## Plasmodium falciparum PF3D7_1119200 – DUF1764 domain-containing protein

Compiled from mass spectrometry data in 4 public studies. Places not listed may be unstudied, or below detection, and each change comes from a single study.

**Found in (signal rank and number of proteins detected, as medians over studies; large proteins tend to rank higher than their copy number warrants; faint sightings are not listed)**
cultured cells (Plasmodium falciparum with Homo sapiens); rank 1000 of 2500 (1 study)
cultured cells; rank 2100 of 3800 (2 studies, 1800 to 2300)
asexual blood stage (Plasmodium falciparum with Homo sapiens); rank 2700 of 5900 (1 study)
gametocytes; rank 2500 of 4300 (1 study)

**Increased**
Plasmodium falciparum parasites in cultured human red blood cells, whole cell lysate | GID2 knockout vs wild type | 1.7x (n=5)